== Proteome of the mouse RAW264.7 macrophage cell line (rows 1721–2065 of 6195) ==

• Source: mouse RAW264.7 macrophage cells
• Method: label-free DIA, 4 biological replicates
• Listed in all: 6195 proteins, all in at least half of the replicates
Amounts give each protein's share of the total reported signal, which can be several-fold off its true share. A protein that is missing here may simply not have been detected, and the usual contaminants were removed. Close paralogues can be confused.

• Rheb (GTP-binding protein Rheb) | 59 ppm
• Iap (IgE-binding protein) | 59 ppm
• Fis1 (Mitochondrial fission 1 protein) | 59 ppm
• Vps11 (Vacuolar protein sorting-associated protein 11 homolog) | 59 ppm
• Fkbp8 (Peptidyl-prolyl cis-trans isomerase FKBP8) | 59 ppm
• Pxn (Paxillin) | 59 ppm
• Nfu1 (NFU1 iron-sulfur cluster scaffold homolog, mitochondrial) | 59 ppm
• Vbp1 (Prefoldin subunit 3) | 59 ppm
• Flii (Protein flightless-1 homolog) | 58 ppm
• Gcat (2-amino-3-ketobutyrate coenzyme A ligase, mitochondrial) | 58 ppm
• Ociad1 (OCIA domain-containing protein 1) | 58 ppm
• Slc6a6 (Sodium- and chloride-dependent taurine transporter) | 58 ppm
• Ptpra (Receptor-type tyrosine-protein phosphatase alpha) | 58 ppm
• Ado (2-aminoethanethiol dioxygenase) | 58 ppm
• Renbp (N-acylglucosamine 2-epimerase) | 58 ppm
• Msra (Mitochondrial peptide methionine sulfoxide reductase) | 58 ppm
• Cisd1 (CDGSH iron-sulfur domain-containing protein 1) | 58 ppm
• Ndufb3 (NADH dehydrogenase [ubiquinone] 1 beta subcomplex subunit 3) | 58 ppm
• Ubap2 (Ubiquitin-associated protein 2) | 58 ppm
• Armc1 (Armadillo repeat-containing protein 1) | 58 ppm
• Ccdc93 (Coiled-coil domain-containing protein 93) | 58 ppm
• Eno3 (Beta-enolase) | 58 ppm
• Rala (Ras-related protein Ral-A) | 58 ppm
• Ddx54 (ATP-dependent RNA helicase DDX54) | 58 ppm
• Pcca (Propionyl-CoA carboxylase alpha chain, mitochondrial) | 58 ppm
• Tmem109 (Voltage-gated monoatomic cation channel TMEM109) | 58 ppm
• Mrpl28 (Large ribosomal subunit protein bL28m) | 57 ppm
• Abhd12 (Lysophosphatidylserine lipase ABHD12) | 57 ppm
• Msh2 (DNA mismatch repair protein Msh2) | 57 ppm
• Dock10 (Dedicator of cytokinesis protein 10) | 57 ppm
• Lrrc40 (Leucine-rich repeat-containing protein 40) | 57 ppm
• Atf1/Creb1 (Cyclic AMP-dependent transcription factor ATF-1) | 57 ppm
• Pgm2 (Phosphopentomutase) | 57 ppm
• Gapvd1 (GTPase-activating protein and VPS9 domain-containing protein 1) | 57 ppm
• Ndufv2 (NADH dehydrogenase [ubiquinone] flavoprotein 2, mitochondrial) | 57 ppm
• Dctn1 (Dynactin subunit 1) | 57 ppm
• Samm50 (Sorting and assembly machinery component 50 homolog) | 57 ppm
• Cbr3 (Carbonyl reductase [NADPH] 3) | 57 ppm
• Chlsn (Cholesin) | 57 ppm
• Fgd3 (FYVE, RhoGEF and PH domain-containing protein 3) | 57 ppm
• Numb (Protein numb homolog) | 57 ppm
• Ndufb9 (NADH dehydrogenase [ubiquinone] 1 beta subcomplex subunit 9) | 57 ppm
• Map7d1 (MAP7 domain-containing protein 1) | 56 ppm
• Nt5c2 (Cytosolic purine 5'-nucleotidase) | 56 ppm
• Abcd1 (ATP-binding cassette sub-family D member 1) | 56 ppm
• Exosc1 (Exosome complex component CSL4) | 56 ppm
• Mrpl4 (Large ribosomal subunit protein uL4m) | 56 ppm
• Cct6b (T-complex protein 1 subunit zeta-2) | 56 ppm, detected in 3 of 4
• Bpnt1 (3'(2'),5'-bisphosphate nucleotidase 1) | 56 ppm
• Wdr18 (WD repeat-containing protein 18) | 56 ppm
• Acad9 (Complex I assembly factor ACAD9, mitochondrial) | 56 ppm
• Erap1 (Endoplasmic reticulum aminopeptidase 1) | 56 ppm
• Otulin (Ubiquitin thioesterase otulin) | 56 ppm
• Gsk3b (Glycogen synthase kinase-3 beta) | 56 ppm
• Bin1 (Myc box-dependent-interacting protein 1) | 56 ppm
• Rel (Proto-oncogene c-Rel) | 56 ppm
• Mrps26 (Small ribosomal subunit protein mS26) | 56 ppm
• Creld2 (Protein disulfide isomerase Creld2) | 56 ppm
• Acsl5 (Long-chain-fatty-acid--CoA ligase 5) | 56 ppm
• Ccdc9 (Coiled-coil domain-containing protein 9) | 56 ppm
• Dbi (Acyl-CoA-binding protein) | 56 ppm
• Akap8 (A-kinase anchor protein 8) | 55 ppm
• Hspbp1 (Hsp70-binding protein 1) | 55 ppm
• Pdhx (Pyruvate dehydrogenase protein X component, mitochondrial) | 55 ppm
• Prpf4 (U4/U6 small nuclear ribonucleoprotein Prp4) | 55 ppm
• Aaas (Aladin) | 55 ppm
• Pstpip2 (Proline-serine-threonine phosphatase-interacting protein 2) | 55 ppm
• Ppil1 (Peptidyl-prolyl cis-trans isomerase-like 1) | 55 ppm
• Plaa (Phospholipase A-2-activating protein) | 55 ppm
• Mpeg1 (Macrophage-expressed gene 1 protein) | 55 ppm
• Nif3l1 (NIF3-like protein 1) | 55 ppm
• Poldip3 (Polymerase delta-interacting protein 3) | 55 ppm
• Gmfb (Glia maturation factor beta) | 55 ppm
• Faf2 (FAS-associated factor 2) | 55 ppm
• Wbp11 (WW domain-binding protein 11) | 55 ppm
• Mrps30 (Large ribosomal subunit protein mL65) | 55 ppm
• Ltv1 (Protein LTV1 homolog) | 55 ppm
• Fyb1 (FYN-binding protein 1) | 55 ppm
• Gatad2a (Transcriptional repressor p66 alpha) | 54 ppm
• Tlr2 (Toll-like receptor 2) | 54 ppm
• Eif1ax (Eukaryotic translation initiation factor 1A, X-chromosomal) | 54 ppm
• Gpkow (G-patch domain and KOW motifs-containing protein) | 54 ppm
• Lpcat2 (Lysophosphatidylcholine acyltransferase 2) | 54 ppm
• Rrm1 (Ribonucleoside-diphosphate reductase large subunit) | 54 ppm
• Stat6 (Signal transducer and transcription activator 6) | 54 ppm
• Hpf1 (Histone PARylation factor 1) | 54 ppm
• Hsd17b11 (Estradiol 17-beta-dehydrogenase 11) | 54 ppm
• Pdcd10 (Programmed cell death protein 10) | 54 ppm
• Lage3 (EKC/KEOPS complex subunit Lage3) | 54 ppm
• Icam1 (Intercellular adhesion molecule 1) | 54 ppm
• Phf6 (PHD finger protein 6) | 54 ppm
• Rer1 (Protein RER1) | 54 ppm
• Atg3 (Ubiquitin-like-conjugating enzyme ATG3) | 54 ppm
• Pelp1 (Proline-, glutamic acid- and leucine-rich protein 1) | 54 ppm
• Cmas (N-acylneuraminate cytidylyltransferase) | 54 ppm
• Exosc9 (Exosome complex component RRP45) | 54 ppm
• Rad21 (Double-strand-break repair protein rad21 homolog) | 54 ppm
• Psmg2 (Proteasome assembly chaperone 2) | 54 ppm
• Pkn1 (Serine/threonine-protein kinase N1) | 54 ppm
• Pwp2 (Periodic tryptophan protein 2 homolog) | 54 ppm
• Elob (Elongin-B) | 54 ppm
• Xab2 (Pre-mRNA-splicing factor SYF1) | 54 ppm
• Htatip2 (Protein HTATIP2) | 54 ppm
• Rabac1 (Prenylated Rab acceptor protein 1) | 54 ppm
• Gadd45gip1 (Large ribosomal subunit protein mL64) | 54 ppm
• Serpinb8 (Serpin B8) | 54 ppm
• Dnph1 (5-hydroxymethyl-dUMP N-hydrolase) | 54 ppm
• Nup88 (Nuclear pore complex protein Nup88) | 54 ppm
• Clip1 (CAP-Gly domain-containing linker protein 1) | 54 ppm
• Ccdc43 (Coiled-coil domain-containing protein 43) | 54 ppm
• Gigyf2 (GRB10-interacting GYF protein 2) | 54 ppm
• Snap23 (Synaptosomal-associated protein 23) | 53 ppm
• Gda (Guanine deaminase) | 53 ppm
• Ethe1 (Persulfide dioxygenase ETHE1, mitochondrial) | 53 ppm
• Ago2 (Protein argonaute-2) | 53 ppm
• Pitrm1 (Presequence protease, mitochondrial) | 53 ppm
• Stx4 (Syntaxin-4) | 53 ppm
• Spag9 (C-Jun-amino-terminal kinase-interacting protein 4) | 53 ppm
• Pspc1 (Paraspeckle component 1) | 53 ppm
• Acot9 (Acyl-coenzyme A thioesterase 9, mitochondrial) | 53 ppm
• Pcyt2 (Ethanolamine-phosphate cytidylyltransferase) | 53 ppm
• Maz (Myc-associated zinc finger protein) | 53 ppm
• Imp3 (U3 small nucleolar ribonucleoprotein protein IMP3) | 53 ppm
• Ifi44 (Interferon-induced protein 44) | 53 ppm
• Ppp4r2 (Serine/threonine-protein phosphatase 4 regulatory subunit 2) | 53 ppm
• Ndrg3 (Protein NDRG3) | 53 ppm
• Top2b (DNA topoisomerase 2-beta) | 53 ppm
• Rragb/Rraga (Ras-related GTP-binding protein B) | 53 ppm
• Pnkp (Bifunctional polynucleotide phosphatase/kinase) | 53 ppm
• Ostc (Oligosaccharyltransferase complex subunit OSTC) | 53 ppm
• Otub1 (Ubiquitin thioesterase OTUB1) | 52 ppm
• Hspa4l (Heat shock 70 kDa protein 4L) | 52 ppm
• Pex14 (Peroxisomal membrane protein PEX14) | 52 ppm
• Ciao1 (Probable cytosolic iron-sulfur protein assembly protein CIAO1) | 52 ppm
• Polr2a (DNA-directed RNA polymerase II subunit RPB1) | 52 ppm
• Aldh1l2 (Mitochondrial 10-formyltetrahydrofolate dehydrogenase) | 52 ppm
• Kgd4 (Alpha-ketoglutarate dehydrogenase component 4) | 52 ppm
• Tmem214 (Transmembrane protein 214) | 52 ppm
• Ppme1 (Protein phosphatase methylesterase 1) | 52 ppm
• Rrp1b (Ribosomal RNA processing protein 1 homolog B) | 52 ppm
• Mettl26 (Methyltransferase-like 26) | 52 ppm
• Gtf2e1 (General transcription factor IIE subunit 1) | 52 ppm
• Mndal (Myeloid cell nuclear differentiation antigen-like protein) | 52 ppm
• Ppp1r12a (Protein phosphatase 1 regulatory subunit 12A) | 52 ppm
• Mrpl9 (Large ribosomal subunit protein bL9m) | 51 ppm
• Creg1 (Protein CREG1) | 51 ppm
• Gga1 (ADP-ribosylation factor-binding protein GGA1) | 51 ppm
• Cul5 (Cullin-5) | 51 ppm
• Ubqln2 (Ubiquilin-2) | 51 ppm
• Cyb5r1 (NADH-cytochrome b5 reductase 1) | 51 ppm
• Git2 (ARF GTPase-activating protein GIT2) | 51 ppm
• Gclm (Glutamate--cysteine ligase regulatory subunit) | 51 ppm
• Abr (Active breakpoint cluster region-related protein) | 51 ppm
• Chmp2b (Charged multivesicular body protein 2b) | 51 ppm
• Srp14 (Signal recognition particle 14 kDa protein) | 51 ppm
• Efl1 (Elongation factor-like GTPase 1) | 51 ppm
• Gnaq (Guanine nucleotide-binding protein G(q) subunit alpha) | 51 ppm
• Edc4 (Enhancer of mRNA-decapping protein 4) | 51 ppm
• Ifi30 (Gamma-interferon-inducible lysosomal thiol reductase) | 51 ppm
• Man2b2 (Epididymis-specific alpha-mannosidase) | 51 ppm
• Acsl3 (Fatty acid CoA ligase Acsl3) | 51 ppm
• Noc2l (Nucleolar complex protein 2 homolog) | 51 ppm
• Ap3s1 (AP-3 complex subunit sigma-1) | 51 ppm
• Grk3/Grk2 (G protein-coupled receptor kinase 3) | 51 ppm
• Nrp2 (Neuropilin-2) | 51 ppm
• Yme1l1 (ATP-dependent zinc metalloprotease YME1L1) | 51 ppm
• Casp1 (Caspase-1) | 51 ppm
• Rab35 (Ras-related protein Rab-35) | 51 ppm
• Uba5 (Ubiquitin-like modifier-activating enzyme 5) | 51 ppm
• Slc7a1 (High affinity cationic amino acid transporter 1) | 50 ppm
• Rpl7l1 (Large ribosomal subunit protein uL30-like 1) | 50 ppm
• Aldh4a1 (Delta-1-pyrroline-5-carboxylate dehydrogenase, mitochondrial) | 50 ppm
• Nab2 (NGFI-A-binding protein 2) | 50 ppm
• Bckdha (2-oxoisovalerate dehydrogenase subunit alpha, mitochondrial) | 50 ppm
• Adprh (ADP-ribosylhydrolase ARH1) | 50 ppm
• Nop14 (Nucleolar protein 14) | 50 ppm
• Chchd2 (Coiled-coil-helix-coiled-coil-helix domain-containing protein 2) | 50 ppm
• Larp7 (La-related protein 7) | 50 ppm
• Irf2bp2 (Interferon regulatory factor 2-binding protein 2) | 50 ppm
• Ppp1r9b (Neurabin-2) | 50 ppm
• Baz1b (Tyrosine-protein kinase BAZ1B) | 50 ppm
• Picalm (Phosphatidylinositol-binding clathrin assembly protein) | 50 ppm
• Yy1 (Transcriptional repressor protein YY1) | 50 ppm
• Ppih (Peptidyl-prolyl cis-trans isomerase H) | 50 ppm
• Pdcd6 (Programmed cell death protein 6) | 50 ppm
• Os9 (Protein OS-9) | 50 ppm
• Map2k3 (Dual specificity mitogen-activated protein kinase kinase 3) | 50 ppm
• Ndufa12 (NADH dehydrogenase [ubiquinone] 1 alpha subcomplex subunit 12) | 49 ppm
• Csnk2a2 (Casein kinase II subunit alpha') | 49 ppm
• Mix23 (Protein MIX23) | 49 ppm
• Trappc3 (Trafficking protein particle complex subunit 3) | 49 ppm
• Babam2 (BRISC and BRCA1-A complex member 2) | 49 ppm
• Rab3gap2 (Rab3 GTPase-activating protein non-catalytic subunit) | 49 ppm
• Dhrs7b (Dehydrogenase/reductase SDR family member 7B) | 49 ppm
• Top2a (DNA topoisomerase 2-alpha) | 49 ppm
• Ptcd3 (Small ribosomal subunit protein mS39) | 49 ppm
• Emc1 (ER membrane protein complex subunit 1) | 49 ppm
• Nufip2 (FMR1-interacting protein NUFIP2) | 49 ppm
• Clcc1 (Chloride channel CLIC-like protein 1) | 49 ppm
• Lsm14a (Protein LSM14 homolog A) | 49 ppm
• Cd2bp2 (CD2 antigen cytoplasmic tail-binding protein 2) | 49 ppm
• Eny2 (Transcription and mRNA export factor ENY2) | 49 ppm
• Exosc10 (Exosome complex component 10) | 49 ppm
• Bphl (Serine hydrolase BPHL) | 49 ppm
• Rbm10 (RNA-binding protein 10) | 49 ppm
• Utp14a (U3 small nucleolar RNA-associated protein 14 homolog A) | 49 ppm
• Lss (Lanosterol synthase) | 49 ppm
• Thoc1 (THO complex subunit 1) | 49 ppm
• Myo1g (Unconventional myosin-Ig) | 49 ppm
• Irgm1 (Immunity-related GTPase family M protein 1) | 49 ppm
• Rbm7 (RNA-binding protein 7) | 49 ppm
• Rtn3 (Reticulon-3) | 49 ppm
• Wbp2 (WW domain-binding protein 2) | 48 ppm
• Gnas (Guanine nucleotide-binding protein G(s) subunit alpha isoforms short) | 48 ppm
• Dnase2 (Deoxyribonuclease-2-alpha) | 48 ppm
• Ubr4 (E3 ubiquitin-protein ligase UBR4) | 48 ppm
• Dnajb1 (DnaJ homolog subfamily B member 1) | 48 ppm
• Asl (Argininosuccinate lyase) | 48 ppm
• Usp15 (Ubiquitin carboxyl-terminal hydrolase 15) | 48 ppm
• Exosc8 (Exosome complex component RRP43) | 48 ppm
• Alkbh5 (RNA demethylase ALKBH5) | 48 ppm
• Klc1 (Kinesin light chain 1) | 48 ppm
• Mmgt1 (ER membrane protein complex subunit 5) | 48 ppm
• Babam1 (BRISC and BRCA1-A complex member 1) | 48 ppm
• Emc10 (ER membrane protein complex subunit 10) | 48 ppm
• Lgals9 (Galectin-9) | 48 ppm
• Gcsh (Glycine cleavage system H protein, mitochondrial) | 48 ppm
• Eloa (Elongin-A) | 48 ppm
• Rbm17 (Splicing factor 45) | 48 ppm
• Dcaf13 (DDB1- and CUL4-associated factor 13) | 48 ppm
• Csrp1 (Cysteine and glycine-rich protein 1) | 48 ppm
• Stk10 (Serine/threonine-protein kinase 10) | 48 ppm
• Arrb1 (Beta-arrestin-1) | 48 ppm
• Tex264 (Testis-expressed protein 264 homolog) | 48 ppm
• Ehd3/Ehd1 (EH domain-containing protein 3) | 48 ppm
• Chrac1 (Chromatin accessibility complex protein 1) | 48 ppm
• Naa20 (N-alpha-acetyltransferase 20) | 48 ppm
• Emc6 (ER membrane protein complex subunit 6) | 48 ppm
• Pacsin2 (Protein kinase C and casein kinase substrate in neurons protein 2) | 47 ppm
• Fnbp1l (Formin-binding protein 1-like) | 47 ppm
• Ube3a (Ubiquitin-protein ligase E3A) | 47 ppm
• Stk3 (Serine/threonine-protein kinase 3) | 47 ppm
• Mrpl2 (Large ribosomal subunit protein uL2m) | 47 ppm
• Huwe1 (E3 ubiquitin-protein ligase HUWE1) | 47 ppm
• Ap2a2 (AP-2 complex subunit alpha-2) | 47 ppm
• Kcnab2 (Voltage-gated potassium channel subunit beta-2) | 47 ppm
• Mrpl13 (Large ribosomal subunit protein uL13m) | 47 ppm
• Skap2 (Src kinase-associated phosphoprotein 2) | 47 ppm
• Skic8 (Superkiller complex protein 8) | 47 ppm
• Mrps9 (Small ribosomal subunit protein uS9m) | 47 ppm
• Thumpd1 (THUMP domain-containing protein 1) | 47 ppm
• Napg (Gamma-soluble NSF attachment protein) | 47 ppm
• Ifi44l (Interferon-induced protein 44-like) | 47 ppm
• Eml4 (Echinoderm microtubule-associated protein-like 4) | 47 ppm
• Mrps7 (Small ribosomal subunit protein uS7m) | 47 ppm
• Eif2b2 (Translation initiation factor eIF2B subunit beta) | 47 ppm
• Eif2b5 (Translation initiation factor eIF2B subunit epsilon) | 47 ppm
• Rufy1 (RUN and FYVE domain-containing protein 1) | 47 ppm
• Ppp1ca/Ppp1cb/Ppp1cc (Serine/threonine-protein phosphatase PP1-alpha catalytic subunit) | 47 ppm
• Smap2 (Stromal membrane-associated protein 2) | 47 ppm
• Ankfy1 (Rabankyrin-5) | 47 ppm
• Ppp6r1 (Serine/threonine-protein phosphatase 6 regulatory subunit 1) | 47 ppm
• Dpm1 (Dolichol-phosphate mannosyltransferase subunit 1) | 47 ppm
• Mrpl21 (Large ribosomal subunit protein bL21m) | 47 ppm
• Arf5 (ADP-ribosylation factor 5) | 47 ppm
• Sec23a (Protein transport protein Sec23A) | 47 ppm
• Impa2 (Inositol monophosphatase 2) | 47 ppm
• Cops6 (COP9 signalosome complex subunit 6) | 47 ppm
• Psmd10 (26S proteasome non-ATPase regulatory subunit 10) | 47 ppm
• Senp3 (Sentrin-specific protease 3) | 47 ppm
• Sh3bp1 (SH3 domain-binding protein 1) | 46 ppm
• Wdr74 (WD repeat-containing protein 74) | 46 ppm
• Tbc1d23 (TBC1 domain family member 23) | 46 ppm
• Hmbs (Porphobilinogen deaminase) | 46 ppm
• Ptpn11 (Tyrosine-protein phosphatase non-receptor type 11) | 46 ppm
• Arhgef6 (Rho guanine nucleotide exchange factor 6) | 46 ppm
• Exosc5 (Exosome complex component RRP46) | 46 ppm
• Acad8 (Isobutyryl-CoA dehydrogenase, mitochondrial) | 46 ppm
• Nsa2 (Ribosome biogenesis protein NSA2 homolog) | 46 ppm
• Naxd (ATP-dependent (S)-NAD(P)H-hydrate dehydratase) | 46 ppm
• Alad (Delta-aminolevulinic acid dehydratase) | 46 ppm
• Commd2 (COMM domain-containing protein 2) | 46 ppm
• Rbm12 (RNA-binding protein 12) | 46 ppm
• Dync1li2 (Cytoplasmic dynein 1 light intermediate chain 2) | 46 ppm
• Gps1 (COP9 signalosome complex subunit 1) | 46 ppm
• Ttll12 (Tubulin--tyrosine ligase-like protein 12) | 46 ppm
• RtcA (RNA 3'-terminal phosphate cyclase) | 46 ppm
• Cops7a (COP9 signalosome complex subunit 7a) | 46 ppm
• Map2k2 (Dual specificity mitogen-activated protein kinase kinase 2) | 46 ppm
• Trex1 (Three-prime repair exonuclease 1) | 46 ppm
• Rfc5 (Replication factor C subunit 5) | 46 ppm
• Ilkap (Integrin-linked kinase-associated serine/threonine phosphatase 2C) | 46 ppm
• Nop53 (Ribosome biogenesis protein NOP53) | 46 ppm
• Dap3 (Small ribosomal subunit protein mS29) | 46 ppm
• Sec23ip (SEC23-interacting protein) | 46 ppm
• Cul1 (Cullin-1) | 46 ppm
• Gla (Alpha-galactosidase A) | 46 ppm
• Psmb9 (Proteasome subunit beta type-9) | 46 ppm
• Acbd3 (Golgi resident protein GCP60) | 46 ppm
• Sun2 (SUN domain-containing protein 2) | 46 ppm
• Ppig (Peptidyl-prolyl cis-trans isomerase G) | 46 ppm
• Ogt (UDP-N-acetylglucosamine--peptide N-acetylglucosaminyltransferase 110 kDa subunit) | 46 ppm
• Pik3ap1 (Phosphoinositide 3-kinase adapter protein 1) | 46 ppm
• Kif2a (Kinesin-like protein KIF2A) | 46 ppm
• Rpa1 (Replication protein A 70 kDa DNA-binding subunit) | 46 ppm
• Mrpl47 (Large ribosomal subunit protein uL29m) | 46 ppm
• S100a6 (Protein S100-A6) | 46 ppm
• Poglut2 (Protein O-glucosyltransferase 2) | 45 ppm
• Zc3h18 (Zinc finger CCCH domain-containing protein 18) | 45 ppm
• Plgrkt (Plasminogen receptor (KT)) | 45 ppm
• Taok3 (Serine/threonine-protein kinase TAO3) | 45 ppm
• Lactb2 (Endoribonuclease LACTB2) | 45 ppm
• Mad2l1 (Mitotic spindle assembly checkpoint protein MAD2A) | 45 ppm
• Lnpep (Leucyl-cystinyl aminopeptidase) | 45 ppm
• Ndufaf4 (NADH dehydrogenase [ubiquinone] 1 alpha subcomplex assembly factor 4) | 45 ppm
• Clpx (ATP-dependent clpX-like chaperone, mitochondrial) | 45 ppm
• Wdr46 (WD repeat-containing protein 46) | 45 ppm
• Sin3a (Paired amphipathic helix protein Sin3a) | 45 ppm
• Ppp6c (Serine/threonine-protein phosphatase 6 catalytic subunit) | 45 ppm
• Atp13a1 (Endoplasmic reticulum transmembrane helix translocase) | 45 ppm
• Nek9 (Serine/threonine-protein kinase Nek9) | 45 ppm
• Ccdc88b (Coiled-coil domain-containing protein 88B) | 45 ppm
• Czib (CXXC motif containing zinc binding protein) | 45 ppm
• Urod (Uroporphyrinogen decarboxylase) | 45 ppm
• Pole3 (DNA polymerase epsilon subunit 3) | 45 ppm
• Specc1 (Cytospin-B) | 45 ppm
• Gpx4 (Phospholipid hydroperoxide glutathione peroxidase GPX4) | 45 ppm
• Twf1 (Twinfilin-1) | 45 ppm
• Morf4l2 (Mortality factor 4-like protein 2) | 45 ppm
• Stk4 (Serine/threonine-protein kinase 4) | 45 ppm
• Mrpl46 (Large ribosomal subunit protein mL46) | 45 ppm
• Ap1s1 (AP-1 complex subunit sigma-1A) | 45 ppm
• Cdk11b (Cyclin-dependent kinase 11B) | 45 ppm
• Utp11 (Probable U3 small nucleolar RNA-associated protein 11) | 45 ppm
• Mrps21 (Small ribosomal subunit protein bS21m) | 45 ppm
• LRWD1 (Leucine-rich repeat and WD repeat-containing protein 1) | 45 ppm
• Yipf4 (Protein YIPF4) | 45 ppm
• Yars2 (Tyrosine--tRNA ligase, mitochondrial) | 45 ppm
• Zc3h11a (Zinc finger CCCH domain-containing protein 11A) | 44 ppm
• Dnajc19 (Mitochondrial import inner membrane translocase subunit TIM14) | 44 ppm
• Gmppa (Mannose-1-phosphate guanylyltransferase regulatory subunit alpha) | 44 ppm
• Hint2 (Adenosine 5'-monophosphoramidase HINT2) | 44 ppm
• Slc25a22 (Mitochondrial glutamate carrier 1) | 44 ppm
• Tra2a (Transformer-2 protein homolog alpha) | 44 ppm
• Nme3 (Nucleoside diphosphate kinase 3) | 44 ppm